**Mycolicibacterium smegmatis MSMEG_2850 – Mycobacterial family protein 11 protein**

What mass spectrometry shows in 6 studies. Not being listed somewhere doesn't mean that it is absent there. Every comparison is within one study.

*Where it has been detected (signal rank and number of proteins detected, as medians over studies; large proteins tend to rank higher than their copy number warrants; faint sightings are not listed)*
cultured cells  #1000 of 3200 (6 studies, 49 to 2000)

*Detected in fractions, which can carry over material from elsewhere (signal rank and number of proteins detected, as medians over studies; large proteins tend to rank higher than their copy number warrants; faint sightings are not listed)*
cultured cells, ribosomes  #560 of 3100 (1 study)

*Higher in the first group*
zinc-limited vs zinc-replete medium — Mycolicibacterium smegmatis mc2155 wild-type cultures — 4.4× (n=3)